Mtmr3 Phosphatidylinositol-3,5-bisphosphate 3-phosphatase MTMR3 in Mus musculus

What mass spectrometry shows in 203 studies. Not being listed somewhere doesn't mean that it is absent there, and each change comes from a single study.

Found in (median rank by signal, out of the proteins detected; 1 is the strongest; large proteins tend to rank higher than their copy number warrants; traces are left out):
- bone marrow inflammatory monocytes — no. 1200 of 6700 (1 study)
- reticulocytes — no. 730 of 2000 (1 study)
- bone marrow neutrophils — no. 1100 of 4000 (3 studies, 1100 to 1200)
- spermatocytes — no. 1700 of 7000 (1 study)
- spermatogonia — no. 1800 of 7300 (1 study)
- B cells — no. 1900 of 6800 (2 studies, 1900 to 2000)
- naive CD4+ T cells — no. 1700 of 4500 (1 study)
- blood progenitor cells — no. 2300 of 8300 (1 study)
- mast cells — no. 2100 of 6600 (1 study)
- leukemia stem cells — no. 2000 of 6100 (2 studies, 1400 to 2700)
- AML cells — no. 2000 of 5600 (1 study)
- Hepa 1-6 cells — no. 2400 of 7800 (1 study)
- lineage-negative bone marrow cells — no. 1700 of 4000 (1 study)
- B16-F10 cells — no. 2400 of 7400 (1 study)
- spleen B cells — no. 2100 of 5900 (2 studies, 2100 to 2200)
- Hoxb8-derived neutrophils — no. 1900 of 3900 (1 study)
- activated CD4+ T cells — no. 2000 of 4400 (1 study)
- bone marrow monocytes — no. 2000 of 4100 (1 study)
- lung neutrophils — no. 2000 of 4200 (1 study)
- activated B cells — no. 2800 of 7800 (2 studies, 2600 to 3000)
- glomeruli — no. 3200 of 9700 (1 study)
- Th17 cells — no. 2600 of 6000 (1 study)
- lens — no. 1900 of 3200 (1 study)
- round spermatids — no. 2700 of 6100 (2 studies, 2700 to 2800)
- B16 cells — no. 2600 of 5600 (1 study)
- blood myeloid cells — no. 2800 of 6000 (1 study)
- bone marrow pro/pre-B cells — no. 2300 of 4200 (1 study)
- activated splenocytes — no. 2600 of 5000 (1 study)
- retina — no. 2900 of 6100 (5 studies, 2600 to 4000)
- full-grown oocytes — no. 2300 of 3800 (2 studies, 1800 to 2700)
- embryo head — no. 3200 of 7400 (1 study)
- mini-oocytes — no. 2900 of 6000 (1 study)
- liver endothelial cells — no. 2400 of 4100 (1 study)
- kidney glomerulus — no. 3600 of 8800 (1 study)
- pancreatic islets — no. 3500 of 8400 (3 studies, 1900 to 4300)
- colon epithelial cells — no. 3200 of 6800 (3 studies, 2100 to 3800)
- bone marrow — no. 3400 of 7600 (2 studies)
- lymph node T cells — no. 3300 of 7000 (1 study)
- forearm bone — no. 3100 of 6400 (1 study)
- pelvis — no. 3100 of 6100 (1 study)
- spinal cord macrophages — no. 3600 of 8400 (1 study)
- femur — no. 3200 of 6200 (1 study)
- Th2 cells — no. 3400 of 7200 (2 studies, 2600 to 4200)
- E0771 cells — no. 3100 of 6000 (1 study)
- calvaria — no. 2700 of 4600 (1 study)
- midbrain — no. 2900 of 5100 (1 study)
- spleen — no. 3600 of 7800 (8 studies, middle half 2900 to 3800)
- cortical neurons (Mus musculus with West Nile virus) — no. 2900 of 4800 (1 study)
- preMegE bone marrow progenitors — no. 2700 of 4200 (1 study)
- cortical neurons — no. 3500 of 6900 (3 studies, 2200 to 4100)
- fibroblasts — no. 3700 of 7900 (1 study)
- hippocampus — no. 3500 of 6700 (5 studies, 2000 to 5100)
- MutuDC cells — no. 3400 of 6400 (1 study)
- T cells — no. 3500 of 6800 (2 studies, 2800 to 4200)
- podocytes — no. 3700 of 7400 (1 study)
- CD4+ T cells — no. 3600 of 7100 (7 studies, 2500 to 4800)
- cerebral cortex — no. 3800 of 7700 (2 studies, 3200 to 4300)
- preCFU-E bone marrow progenitors — no. 2900 of 4400 (1 study)
- oocytes — no. 3000 of 4700 (2 studies, 2500 to 3600)
- nucleus pulposus — no. 2900 of 4300 (1 study)
- small intestine — no. 3200 of 5200 (1 study)
- IMG microglial cells — no. 3900 of 7700 (2 studies, 2700 to 5100)
- preosteoclasts — no. 3300 of 5600 (1 study)
- heart — no. 3100 of 4800 (2 studies, 2900 to 3300)
- testis — no. 3600 of 6600 (6 studies, 2600 to 5800)
- Ba/F3 cells — no. 3300 of 5300 (2 studies, 3200 to 3400)
- immortalized bone marrow-derived macrophages — no. 3200 of 5100 (1 study)
- astrocytes — no. 3600 of 6200 (1 study)
- bone marrow-derived macrophages — no. 3600 of 6400 (4 studies, 2900 to 3900)
- late 1-cell embryo — no. 3300 of 5200 (2 studies, 3100 to 3400)
- ML-1 cells — no. 3800 of 7000 (1 study)
- gastruloids — no. 3300 of 5000 (1 study)
- thalamus — no. 4300 of 8800 (1 study)
- lung adenocarcinoma cells — no. 3500 of 5500 (1 study)
- liver — no. 4000 of 7400 (8 studies, middle half 3500 to 4700)
- brown adipose tissue — no. 3900 of 7000 (2 studies, 3100 to 4700)
- Hoxb8 progenitor cells — no. 3200 of 4800 (1 study)
- CD8+ T cells — no. 3900 of 6900 (8 studies, middle half 3800 to 4200)
- head — no. 3600 of 5800 (1 study)
- primary neurons — no. 4600 of 9200 (1 study)
- subcutaneous adipose tissue — no. 4400 of 8700 (1 study)
- cytotoxic T cells — no. 3900 of 6700 (4 studies, 2900 to 4100)
- peritoneal mast cells — no. 3300 of 4700 (1 study)
- splenic red pulp macrophages — no. 3800 of 6400 (1 study)
- marginal zone B cells — no. 3400 of 4900 (1 study)
- lung tumor — no. 3600 of 5500 (1 study)
- subcutaneous white adipose tissue — no. 4000 of 6900 (2 studies, 3300 to 4700)
- cancer-associated fibroblasts — no. 3600 of 5500 (1 study)
- lung — no. 4000 of 7000 (9 studies, middle half 3600 to 4200)
- splenic marginal zone B cells — no. 3400 of 4900 (1 study)
- embryo — no. 3700 of 5700 (1 study)
- brain — no. 4200 of 7600 (9 studies, middle half 4000 to 4500)
- striatum — no. 4100 of 7000 (2 studies, 2900 to 5300)
- anterior presomitic mesoderm — no. 4300 of 7500 (1 study)
- embryonic stem cells — no. 4200 of 7200 (7 studies, 2800 to 4900)
- embryonic cerebral cortex — no. 3900 of 6200 (2 studies, 3400 to 4300)
- visceral adipose tissue — no. 4600 of 8700 (1 study)
- MII oocytes — no. 3600 of 5200 (2 studies, 3500 to 3700)
- neocortex — no. 3600 of 5100 (1 study)
- liver sinusoidal endothelial cells — no. 4000 of 6500 (1 study)
- NIH-3T3 cells — no. 4100 of 6800 (1 study)
- posterior presomitic mesoderm — no. 4300 of 7400 (1 study)
- prefrontal cortex — no. 4000 of 6200 (1 study)
- embryonic fibroblasts — no. 4400 of 7300 (8 studies, middle half 3900 to 4800)
- somites — no. 4400 of 7500 (1 study)
- hepatoma cells — no. 4800 of 8600 (1 study)
- MIN6 cells — no. 4700 of 8300 (1 study)
- mIMCD3 cells — no. 3800 of 5500 (1 study)
- gonadal white adipocytes — no. 4500 of 7600 (1 study)
- gonadal adipose tissue — no. 4200 of 6400 (1 study)
- thymus — no. 4600 of 7900 (2 studies, 4400 to 4900)
- ovary — no. 4400 of 6900 (2 studies, 3500 to 5300)
- kidney — no. 4800 of 8100 (4 studies, 3700 to 5300)
- γδT17 cells — no. 4200 of 6100 (1 study)
- CGR8 cells — no. 4100 of 6000 (1 study)
- cardiac outflow tract — no. 4300 of 6200 (1 study)
- pancreatic cancer cells — no. 4500 of 7100 (1 study)
- microglia — no. 4500 of 7000 (5 studies, 4100 to 5000)
- glomerulus — no. 4300 of 6300 (3 studies, 3100 to 5800)
- cultured microglia — no. 4600 of 7000 (1 study)
- hippocampal neurons — no. 4700 of 7300 (2 studies, 3900 to 5500)
- neuroblastoma tumor — no. 5000 of 8200 (2 studies, 3900 to 6100)
- colon epithelium (Mus musculus with Citrobacter rodentium) — no. 4400 of 6300 (1 study)
- muscle stem cells — no. 4600 of 6900 (1 study)
- BV-2 cells — no. 4700 of 7100 (2 studies, 4300 to 5200)
- kidney tubules — no. 4600 of 6600 (1 study)
- large intestine — no. 4900 of 7300 (1 study)
- intestine — no. 5200 of 7800 (2 studies, 4700 to 5600)

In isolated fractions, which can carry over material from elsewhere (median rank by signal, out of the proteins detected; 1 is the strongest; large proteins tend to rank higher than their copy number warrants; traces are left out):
- bone marrow, cytoplasm — no. 1400 of 7300 (1 study)

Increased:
- membrane fraction of bone marrow cells from INR leukemic mice cultured ex vivo | methyl beta-cyclodextrin (24 h) vs vehicle | 1.7x (n=3)
- mouse embryonic stem cell-derived gastruloids | 72 h vs 0 h | 1.6x (n=3)
- neutrophils differentiated from mouse Hoxb8 cells for 4 days vs mouse Hoxb8 cell-derived progenitors, before differentiation | day 4 neutrophils vs day 0 progenitors, control cells | 2.8x (n=3)
- immortalized mouse macrophages (wild type) | LPS (6 h) vs untreated | 1.8x (n=3)
- cytoplasmic fraction of livers from 3-month-old C57BL/6 mice | hepatocyte-specific Atg7 knockout vs control | 2.1x
- sorted blood reticulocytes of mice | Ube2h conditional knockout vs wild type | 1.8x (n=3)
- sorted blood reticulocytes of mice | Ypel5 conditional knockout vs wild type | 1.4x (n=3)
- sorted blood reticulocytes of mice | Ube2h conditional knockout (Vav1-Cre) vs wild type | 1.6x (n=3)
- sorted blood reticulocytes of mice | Maea conditional knockout (Vav1-Cre) vs wild type | 1.8x (n=2)

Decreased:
- primary B cells from mouse lymph nodes, activated in culture | LPS + IL-4 stimulation vs naive | 1.5x (n=3)
- primary B cells from mouse lymph nodes | activated vs naive | 1.5x (n=3)
- B cells purified from lymph nodes of adult C57BL/6 mice | anti-IgM (40 h) vs naive | 2.1x (n=3)
- B cells purified from lymph nodes of adult C57BL/6 mice | anti-IgM + anti-CD40 (40 h) vs naive | 2.6x (n=3)
- B cells purified from lymph nodes of adult C57BL/6 mice | anti-IgM + anti-CD40 + IL-4 (40 h) vs naive | 2.1x (n=3)
- B cells purified from lymph nodes of adult C57BL/6 mice | anti-IgM + IL-4 (40 h) vs naive | 1.7x (n=3)
- blastocysts from C57BL/6J female x PWK/PhJ male mice, cultured in vitro from 8-cell embryos vs full-grown oocytes of C57BL/6J female mice | blastocyst vs full-grown oocyte | quantified only in Full-grown oocyte (n=2)
- CD8 T cells from spleen of mice | Ant2 knockout vs wild type | quantified only in Wild type (n=5)
- EpCAM+ colonic epithelial cells sorted from distal colon of C57BL/6 mice | wild-type C. rodentium-attached cells (6 dpi) vs uninfected | 1.5x (n=3)
- EpCAM+ colonic epithelial cells sorted from distal colon of C57BL/6 mice | CRM12 C. rodentium-attached cells (6 dpi) vs uninfected | 1.5x (n=3)
- mouse embryonic fibroblasts and early iPSC colonies during reprogramming with Yamanaka factors | CYLD-deficient vs wild-type, day 3 of reprogramming | 1.5x (n=3)
- mouse embryonic fibroblasts and early iPSC colonies during reprogramming with Yamanaka factors | CYLD-deficient vs wild-type, day 4 of reprogramming | 1.8x (n=3)
- mouse Hepa1-6 hepatoma cells | 6-AN/Cys@ZIF-8 (24 h) vs untreated | 2.2x (n=4)
- leukemia stem cell-enriched GFP+Kit+ bone marrow cells from mice transplanted with LSK cells transduced with an oncogene | AML1-ETO-driven vs MLL-AF9-driven leukemia | 2.2x (n=4)
- mouse MBEC4 brain microvascular endothelial cells | low arginine vs normal arginine medium, both with DMSO | 1.7x (n=3)
- mouse MBEC4 brain microvascular endothelial cells | low arginine vs normal arginine medium, both with GCN2iB | 1.7x (n=3)
- mouse embryonic fibroblast (MEF) cells | osmotic stress (sucrose 450 mosm/L, 24 h) vs control medium, both mock transfected | quantified only in mock control (n=5)
- mouse embryonic fibroblast (MEF) cells | osmotic stress (sucrose 450 mosm/L, 24 h) vs control medium, both Bpgm knockdown | quantified only in siBPGM control (n=5)
- primary hepatocytes isolated from liver of adult male C57BL/6NTac mice and 2D-cultured vs liver of adult male C57BL/6NTac mice | 24 h 2D culture of primary hepatocytes vs whole liver | quantified only in Liver (n=8)

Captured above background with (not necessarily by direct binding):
- anti-FLAG pull-downs from Atg7 knockout mouse embryonic fibroblasts | ATG7(2) pull-down vs empty vector pull-down | 2.7x (n=3)

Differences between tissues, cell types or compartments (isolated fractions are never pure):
- Mus musculus nuclear extract | lung vs liver, ZT10 | 2.2x higher (n=3)
- Mus musculus T-cell blasts | exosomes vs parental cell lysate | quantified only in CD8 exosomes (n=3)

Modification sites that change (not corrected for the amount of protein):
- S613 phosphorylation (Q8K296): cortex of 4-6 week-old mice | TrkC D240A;D242A knock-in vs wild type | 1.4x lower (n=4)
- S613 phosphorylation (Q8K296): mouse embryonic stem cells (E14TG2a) differentiated towards epiblast-like cells | 72 h of epiblast-like cell induction vs untreated | 2.2x lower (n=4)
- S633 phosphorylation (Q8K296): mouse Ba/F3 pro-B cells expressing JAK2 | EPO vs untreated, wild-type JAK2 | 1.6x lower (n=4)
- S8 phosphorylation (Q8K296): ULK1/ULK2 double knockout mouse embryonic fibroblasts | human ULK1 re-expression vs vector control, both starved in HBSS | 2.4x higher (n=5)